## 4-hydroxy-7-methoxy-3-oxo-3,4-dihydro-2H-1,4-benzoxazin-2-yl glucosidebeta-D-glucosidase (LOC542414) in Zea mays

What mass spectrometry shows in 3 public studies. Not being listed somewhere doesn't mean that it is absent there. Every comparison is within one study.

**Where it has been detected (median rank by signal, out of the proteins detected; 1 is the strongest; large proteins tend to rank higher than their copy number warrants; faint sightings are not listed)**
- leaf | no. 68 of 1400 (2 studies, 7 to 130)
- callus | no. 360 of 1400 (1 study)

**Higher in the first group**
- callus induced from immature embryo (one month) vs immature embryo [callus induced in culture from immature zygotic embryos of maize Tuxpeño VS-535 vs immature zygotic embryos of maize Tuxpeño VS-535]: quantified only in Callus from immature (n=3)
- callus induced from mature embryo (one month) vs mature embryo [callus induced in culture from mature zygotic embryos of maize Tuxpeño VS-535 vs mature zygotic embryos of maize Tuxpeño VS-535]: quantified only in Callus from mature (n=3)
- low nitrogen (10% N) vs high nitrogen (100% N) [leaves of popcorn inbred line L80 (low nitrogen use efficiency) at V6 stage]: 1.6x (n=3)
- PEG osmotic stress vs control in sensitive line [leaves of popcorn maize seedlings of the osmotic-sensitive inbred line 1877-3]: 1.6x (n=3)